## Escherichia coli rpoH RNA polymerase sigma factor RpoH [P0AGB3]

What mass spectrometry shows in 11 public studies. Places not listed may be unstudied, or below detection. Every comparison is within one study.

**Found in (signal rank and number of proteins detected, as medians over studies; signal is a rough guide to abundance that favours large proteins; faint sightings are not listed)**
- cultured cells  rank 1600 of 2700 (4 studies, 1300 to 1900)
- cultured cells (Escherichia coli with Escherichia virus T7)  rank 1600 of 2700 (1 study)

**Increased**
- early stationary phase vs exponential phase, in OOPS interphase (protein-RNA adducts) from UV-cross-linked Escherichia coli K-12 DH5α cells grown in M9LB medium: 2.5× (n=3)
- lon E240K suppressor vs rnpA49 parent, both at 30 C, in Escherichia coli K-12 MG1655 cultures: 1.5× (n=2)
- 5x rnpA49 amplification vs rnpA49 parent, both at 30 C, in Escherichia coli K-12 MG1655 cultures: 1.5× (n=2)

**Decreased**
- fur deletion vs wild type, anaerobic growth, in uropathogenic Escherichia coli CFT073 cells grown in MOPS glucose minimal medium: 2.8× (n=3)
- carbon starvation (4 h in M9 salts without carbon) vs exponential growth in LB, in Escherichia coli K-12 cultures grown in LB: quantified only in exponential (n=2)

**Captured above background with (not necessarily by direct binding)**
- RpoB-SPA pull-down vs untagged K12 mock pull-down, in anti-FLAG pull-downs from Escherichia coli K12 lysate with TEV elution: quantified only in RpoB bait (n=3, technical repeats)
- RpoC-3xFLAG pull-down vs no-FLAG control pull-down, in anti-FLAG pull-downs from formaldehyde-crosslinked Escherichia coli MG1655 cultures: 520× (n=3)